Rattus norvegicus Mcub, Calcium uniporter regulatory subunit MCUb [F1LUQ0]

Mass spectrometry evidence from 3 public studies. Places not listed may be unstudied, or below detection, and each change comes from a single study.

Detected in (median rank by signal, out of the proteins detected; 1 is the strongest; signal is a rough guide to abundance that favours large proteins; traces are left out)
neurointermediate lobe of pituitary [#4000 of 6800 (1 study)]
INS-1E cells [#6100 of 10000 (1 study)]

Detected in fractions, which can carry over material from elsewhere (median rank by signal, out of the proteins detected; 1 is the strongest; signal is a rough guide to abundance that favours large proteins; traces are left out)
INS-1E cells, nucleus [#1600 of 9300 (1 study)]

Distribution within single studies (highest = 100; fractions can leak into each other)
angiotumoroids 100, tumor cell spheroids 49, microvascular fragment spheroids 31
fractions of INS-1E cells: nucleus 100, whole 7, membranes 6

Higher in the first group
angiotumoroid (tumor cells plus microvascular fragments) vs microvascular fragment spheroid — angiotumoroids of primary rat breast tumor cells co-cultured with adipose-derived microvascular fragments in low-attachment culture vs spheroids of rat adipose-derived microvascular fragments grown in low-attachment culture — 3.1-fold (n=4)

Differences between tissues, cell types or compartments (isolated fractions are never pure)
nucleus vs total lysate — Rattus norvegicus INS-1E cells — 13-fold higher (n=3)